**Proteins in root apoplastic fluid of maize seedlings [1-192 of 1156]**

Maize seedlings were grown in clay granulate to the three-leaf stage, and their roots were watered with 2 mM salicylic acid or an ethanol mock solution. Apoplastic fluid, the liquid in the cell walls and spaces outside the root cells, was then extracted and analysed by shotgun proteomics. Salicylic acid is a plant defence hormone, and the study's focus was papain-like cysteine proteases, a family of enzymes, many of them secreted, involved in immunity and stress. Mock and treated samples are combined here.

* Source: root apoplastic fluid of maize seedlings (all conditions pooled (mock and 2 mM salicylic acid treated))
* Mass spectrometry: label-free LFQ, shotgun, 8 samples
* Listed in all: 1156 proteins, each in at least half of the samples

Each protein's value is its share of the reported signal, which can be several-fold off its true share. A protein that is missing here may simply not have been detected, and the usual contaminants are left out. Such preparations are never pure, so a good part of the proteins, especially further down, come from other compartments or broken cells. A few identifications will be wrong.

1. A0A1D6Q5B1, Phenylalanine ammonia-lyase — 3.5%
2. PER66, Peroxidase 66 — 2%
3. C0P5Y3, 5-methyltetrahydropteroyltriglutamate--homocysteine methyltransferase 1 — 2%
4. ENO1, Enolase 1 — 1.8%
5. K7TSU4, Beta-D-xylosidase 4 — 1.6%
6. LOC103654203, Putative subtilase family protein — 1.4%
7. GRF2, 14-3-3-like protein GF14-12 — 1.3%
8. P08440, Fructose-bisphosphate aldolase, cytoplasmic isozyme — 1.3%
9. A0A1D6KAW3, Peroxidase — 1.2%
10. GAPC2, Glyceraldehyde-3-phosphate dehydrogenase 2, cytosolic — 1.1%
11. P30792, 2,3-bisphosphoglycerate-independent phosphoglycerate mutase — 0.99%
12. B4G1P1, Glutamine synthetase — 0.97%
13. CCP2, Cysteine proteinase 2 — 0.94%
14. ZEAMMB73_Zm00001d037008, Putative FAD-binding Berberine family protein — 0.92%
15. COMT, Caffeic acid 3-O-methyltransferase — 0.91%
16. LOC542505, Peroxidase — 0.86%
17. LOC100283826, Cysteine protease 1 — 0.84%
18. GST4, Glutathione S-transferase 4 — 0.83%
19. ZEAMMB73_Zm00001d021615, Cathepsin B-like cysteine proteinase 3 — 0.83%
20. B6TM55, APx1-Cytosolic Ascorbate Peroxidase — 0.79%
21. P12863, Triosephosphate isomerase, cytosolic — 0.78%
22. C0PHR4, Adenosylhomocysteinase — 0.77%
23. A0A1D6JG13, Cysteine protease 1 — 0.74%
24. ndpk1, Nucleoside diphosphate kinase 1 — 0.73%
25. B8A1R8, 5-methyltetrahydropteroyltriglutamate--homocysteine methyltransferase 1 — 0.73%
26. SUS1, Sucrose synthase 2 — 0.72%
27. ZEAMMB73_Zm00001d032605, Alpha-galactosidase — 0.71%
28. LOC100285183, Subtilisin-like protease — 0.7%
29. A0A1D6PUL7, Aconitate hydratase — 0.67%
30. LOC100192461, Serine hydroxymethyltransferase — 0.65%
31. B8A046, Phenylalanine ammonia-lyase — 0.63%
32. B4FWU6, Glutathione reductase cytosolic — 0.62%
33. GST1, Glutathione S-transferase 1 — 0.61%
34. B4FAD9, UTP--glucose-1-phosphate uridylyltransferase — 0.59%
35. B7ZZ42, Heat shock 70 kDa protein 3 — 0.59%
36. A0A1D6HN61, Leucine aminopeptidase 2 chloroplastic — 0.58%
37. Q08062, Malate dehydrogenase, cytoplasmic — 0.57%
38. SH-1, Sucrose synthase 1 — 0.55%
39. LOC541699, 6-phosphogluconate dehydrogenase, decarboxylating — 0.54%
40. B8A0V4, Beta-galactosidase — 0.52%
41. P93805, Phosphoglucomutase, cytoplasmic 2 — 0.51%
42. B4FT46, Safener induced1 — 0.47%
43. BX9, DIMBOA UDP-glucosyltransferase BX9 — 0.47%
44. Q9SAZ6, Phosphoenolpyruvate carboxylase — 0.47%
45. LOC100284080, Aldolase-type TIM barrel family protein — 0.46%
46. B8A1R0, Putative beta-D-xylosidase 5 — 0.45%
47. A0A1D6F5U0, Alpha-mannosidase — 0.42%
48. ZEAMMB73_Zm00001d024518, Acyl-CoA-binding protein1 — 0.42%
49. ZEAMMB73_Zm00001d028260, Glutamine synthetase — 0.42%
50. LOC100274579, Phosphoglycerate kinase — 0.41%
51. LOC100272868, Putative cinnamyl alcohol dehydrogenase 6 — 0.4%
52. LOC107546759, Peroxidase — 0.4%
53. LOC103650330, Beta-glucosidase 17 — 0.39%
54. LOC100283201, Minor allergen Alt a 7 — 0.38%
55. AO1, Indole-3-acetaldehyde oxidase — 0.37%
56. A0A1D6E5Z0, Phenylalanine ammonia-lyase — 0.37%
57. A0A1D6GK76, DUF538 family protein — 0.37%
58. LOC100191824, Cupredoxin superfamily protein — 0.36%
59. FRK2, Fructokinase-2 — 0.36%
60. LOC100192117, Pathogenesis-related protein 10 — 0.36%
61. A0A1D6E4T9, Putative beta-D-xylosidase 6 — 0.35%
62. LOC100281032, Peroxidase — 0.35%
63. LOC100285226, 14-3-3-like protein — 0.35%
64. OPR4, 12-oxo-phytodienoic acid reductase — 0.34%
65. ZEAMMB73_Zm00001d024245, Glyoxylase1 — 0.34%
66. C0PD27, Isocitrate dehydrogenase — 0.33%
67. Q9ZT66, Endo-1,3;1,4-beta-D-glucanase — 0.33%
68. GLU1, 4-hydroxy-7-methoxy-3-oxo-3,4-dihydro-2H-1,4-benzoxazin-2-yl glucoside beta-D-glucosidase 1, chloroplastic — 0.32%
69. LOC100280976, Uclacyanin-2 — 0.32%
70. B4FAD1, S-adenosylmethionine synthase — 0.32%
71. LOC100283536, HXXXD-type acyl-transferase family protein — 0.31%
72. PER1, Peroxidase 1 — 0.31%
73. FRK1, Fructokinase-1 — 0.31%
74. A0A1D6L748, Aldehyde oxidase4 — 0.31%
75. B4FPT7, Polyubiquitin 2 — 0.3%
76. LOC100279513, Transketolase 1 — 0.3%
77. ENO2, Enolase 2 — 0.3%
78. LOC100382120, Monodehydroascorbate reductase 1 peroxisomal — 0.3%
79. C0HHU2, 23-bisphosphoglycerate-independent phosphoglycerate mutase 1 — 0.3%
80. A0A1D6K7R1, Carboxypeptidase — 0.29%
81. C0HHC4, Nucleoside diphosphate kinase — 0.28%
82. ZEAMMB73_Zm00001d007753, Eukaryotic aspartyl protease family protein — 0.28%
83. A0A1D6NDZ0, Tryptophan aminotransferase-related protein 4 — 0.28%
84. A0A1D6F4D2, Peroxidase — 0.27%
85. LOC100192106, Patellin-1 — 0.27%
86. LOC100273134, 14-3-3-like protein — 0.26%
87. LOC100280885, PVR3-like protein — 0.26%
88. PER42, Peroxidase 42 — 0.26%
89. D7NLB3, Peroxidase — 0.26%
90. ZEAMMB73_Zm00001d004768, Glycosyl hydrolase superfamily protein — 0.26%
91. LOC100279351, Peroxidase — 0.26%
92. LOC100274298, UDP-arabinopyranose mutase 3 — 0.26%
93. B4FFH8, Adenosine kinase 2 — 0.25%
94. LOC100283354, Prolyl carboxypeptidase like protein — 0.25%
95. CRT, Calreticulin — 0.25%
96. A0A1D6KMS8, Vignain — 0.25%
97. LOC100502339, Putative O-Glycosyl hydrolase superfamily protein — 0.24%
98. IN2-2, IN2-2 protein — 0.23%
99. A0A1D6IMZ9, Peroxidase — 0.23%
100. LOC103635086, ATP-citrate synthase beta chain protein 2 — 0.23%
101. CAD, Probable cinnamyl alcohol dehydrogenase — 0.23%
102. LOC542464, Peroxidase — 0.23%
103. K7TX67, Plasma membrane ATPase — 0.22%
104. A0A1D6MYX1, Beta-galactosidase — 0.22%
105. LOC100280533, PVR3-like protein — 0.21%
106. PDI, Protein disulfide-isomerase — 0.2%
107. LOC100284056, Hydroxycinnamoyltransferase10 — 0.2%
108. LOC100281588, Purple acid phosphatase — 0.2%
109. A0A1D6L4F1, Exhydrolase II — 0.2%
110. B4G031, Ascorbate peroxidase2 — 0.2%
111. ZEAMMB73_Zm00001d031128, 5-methyltetrahydropteroyltriglutamate--homocysteine methyltransferase 1 — 0.2%
112. B6SMQ5, Triose phosphate isomerase5 — 0.2%
113. LOC100285365, NAD(P)H dehydrogenase (Quinone) FQR1 — 0.2%
114. LOC542525, Chitinase chem5 — 0.19%
115. Q9SE94, Methylenetetrahydrofolate reductase (NADH) 1 — 0.19%
116. A0A1D6ES19, Heat shock protein 90-2 — 0.19%
117. B4F8R5, Putative beta-D-xylosidase 7 — 0.19%
118. B4FIC7, Superoxide dismutase — 0.19%, seen in 6 of 8
119. PER2, Peroxidase 2 — 0.19%
120. A0A1D6JMZ9, Aconitate hydratase — 0.19%
121. LOC100136885, Superoxide dismutase — 0.18%
122. EF1A, Elongation factor 1-alpha — 0.18%
123. LOC100281705, MtN19-like protein — 0.18%
124. ZEAMMB73_Zm00001d036550, Lipid binding protein — 0.18%
125. A0A1D6GQ42, Cell division cycle protein 48 — 0.18%
126. pdc3, Pyruvate decarboxylase — 0.18%
127. LOC541990, Glutathione S-transferase 3 — 0.18%
128. A2T1W7, Aldose reductase — 0.18%
129. CALM1, Calmodulin — 0.17%
130. K7V0F3, Nudix hydrolase 3 — 0.17%
131. B4FQP4, 4-coumarate--CoA ligase 1 — 0.17%
132. B6U9S6, APx1-Cytosolic Ascorbate Peroxidase — 0.17%
133. BMY1, Beta-amylase — 0.17%
134. ZEAMMB73_Zm00001d031556, AIR12 — 0.17%
135. A0A1D6NPJ8, Clathrin heavy chain — 0.17%
136. gst7, GST7 protein — 0.16%
137. A0A1D6KE00, Thaumatin-like protein — 0.16%
138. ADH1, Alcohol dehydrogenase 1 — 0.16%
139. A0A1D6HFD3, Tripeptidyl-peptidase 2 — 0.16%
140. C0PGU8, Glycerophosphodiester phosphodiesterase GDPDL3 — 0.16%
141. GAPC3, Glyceraldehyde-3-phosphate dehydrogenase 3, cytosolic — 0.16%
142. B4G1Y5, NAD(P)-binding Rossmann-fold superfamily protein — 0.16%
143. B4FSV6, 6-phosphogluconate dehydrogenase, decarboxylating — 0.16%
144. LOC100273432, Aspartyl protease AED1 — 0.16%
145. ZEAMMB73_Zm00001d010039, Cellulase containing protein — 0.16%
146. LOC100037765, Glucan endo-13-beta-glucosidase homolog1 — 0.15%
147. LOC100286319, Blue copper protein — 0.15%
148. LOC100281514, Carboxypeptidase — 0.15%
149. LOC100501585, Monodehydroascorbate reductase homolog1 — 0.15%
150. LOC100280981, Pathogenesis-related protein 10 — 0.15%
151. A0A1D6H703, Aminopeptidase — 0.15%
152. ZEAMMB73_Zm00001d001943, Beta-fructofuranosidase insoluble isoenzyme CWINV3 — 0.14%
153. B4FBW5, Mannitol dehydrogenase — 0.14%
154. B4FFZ6, 60S ribosomal protein L3 — 0.14%
155. C0P4P5, Alpha-L-arabinofuranosidase 1 — 0.14%
156. LOC100274039, Early nodulin-like protein 16 — 0.14%
157. ZEAMMB73_Zm00001d027896, Proteasome subunit alpha type — 0.14%
158. B4FBC8, Peroxidase — 0.14%
159. LOC100280285, Pectinesterase — 0.14%
160. Zlp, Zeamatin — 0.14%
161. ZEAMMB73_Zm00001d008619, Triose phosphate isomerase3 — 0.13%
162. B4FF24, UDP-glucuronic acid decarboxylase 5 — 0.13%
163. ZEAMMB73_Zm00001d041991, Beta-fructofuranosidase insoluble isoenzyme CWINV3 — 0.13%
164. B6TJB6, Proteasome subunit alpha type — 0.13%
165. SODCC.1, Superoxide dismutase [Cu-Zn] 2 — 0.13%
166. GLN5, Glutamine synthetase root isozyme 4 — 0.13%
167. C0PAU7, Glucose-6-phosphate isomerase — 0.13%
168. ZEAMMB73_Zm00001d003081, Glutaredoxin homolog1 — 0.13%
169. B6T9P0, UDP-glucose 6-dehydrogenase — 0.13%
170. A0A1D6K4M8, Non-specific lipid transfer protein-like 1 — 0.13%
171. A0A1D6E6B3, Isocitrate dehydrogenase — 0.13%
172. LOC100285056, Peroxidase — 0.12%
173. LOC100282047, Xyloglucan endotransglucosylase/hydrolase — 0.12%
174. A0A1D6G9Q0, Proteasome subunit alpha type — 0.12%
175. ZEAMMB73_Zm00001d019034, Thioredoxin — 0.12%
176. LOC541901, Isopentenyl pyrophosphate isomerase — 0.12%
177. PER70, Peroxidase 70 — 0.12%
178. B6TMW7, Transaminase/ transferase, transferring nitrogenous groups — 0.12%
179. K7UY19, Fructose-bisphosphate aldolase — 0.12%
180. A0A1D6JIH7, Opaque endosperm7 — 0.12%
181. LOC100280657, 60S ribosomal protein L4-1 — 0.12%
182. ZEAMMB73_Zm00001d022277, TolB protein-related — 0.12%
183. LOC100217141, Purple acid phosphatase — 0.12%
184. B4FUH2, Aspartate aminotransferase — 0.12%
185. A0A1D6HDL5, Phenylalanine ammonia-lyase — 0.12%
186. LOC100193705, Alanine aminotransferase 2 mitochondrial — 0.12%
187. LOC100274264, Malate dehydrogenase — 0.11%
188. Q94KS7, Beta-expansin 7 — 0.11%
189. LOC542702, Phospholipase D — 0.11%
190. LOC100283021, Secretory protein — 0.11%
191. LOC100272867, Phosphomannomutase — 0.11%
192. LOC100191222, Triosephosphate isomerase — 0.11%

Values are each protein's share of the summed intensity, not absolute amounts. Typical secreted cell-wall proteins rank highly, including class III peroxidases, beta-xylosidases, a subtilase and several papain-like cysteine proteases (cysteine proteinase 2, two cysteine protease 1 entries and a cathepsin B-like protease). Abundant cytosolic enzymes such as enolase, aldolase, GAPDH and methionine synthase are also near the top, which most likely reflects some leakage from damaged cells during extraction. Phenylalanine ammonia-lyase, caffeic acid O-methyltransferase and the benzoxazinoid glucosyltransferase BX9 point to phenylpropanoid and defence metabolism in roots.